Macaca fascicularis I7G299 Macaca fascicularis brain cDNA clone: QbsB-10843, similar to human ribosomal protein S10 (RPS10), mRNA, RefSeq: NM_001014.2

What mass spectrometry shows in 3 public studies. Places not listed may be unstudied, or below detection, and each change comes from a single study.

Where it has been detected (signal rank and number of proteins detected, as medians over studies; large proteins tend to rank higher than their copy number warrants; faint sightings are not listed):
- liver	rank 530 of 4300 (1 study)
- cerebral cortex	rank 1500 of 5300 (1 study)
- spinal cord	rank 1800 of 5200 (1 study)

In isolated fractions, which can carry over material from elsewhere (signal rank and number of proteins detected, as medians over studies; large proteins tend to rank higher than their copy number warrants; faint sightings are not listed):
- cerebral cortex, synaptosomes	rank 1300 of 7900 (1 study)